**H671_xg20529 – 3-hydroxyacyl-CoA dehydrogenase type-2 in Cricetulus griseus**

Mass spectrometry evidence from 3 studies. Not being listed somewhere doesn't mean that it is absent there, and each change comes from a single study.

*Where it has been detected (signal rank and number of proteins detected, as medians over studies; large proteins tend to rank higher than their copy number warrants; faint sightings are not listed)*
  CHO cells	no. 300 of 1100 (1 study)
  V79 cells	no. 710 of 2200 (1 study)

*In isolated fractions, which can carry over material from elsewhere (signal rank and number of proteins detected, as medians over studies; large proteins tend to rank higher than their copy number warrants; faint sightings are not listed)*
  CHO cells, subcellular fractions pooled	no. 180 of 4600 (1 study)

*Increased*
  CHO DP-12 cells in fed-batch suspension culture, day 8 | concentrated feed (hyperosmolality) vs control medium addition, day 8 | 1.7× (n=4)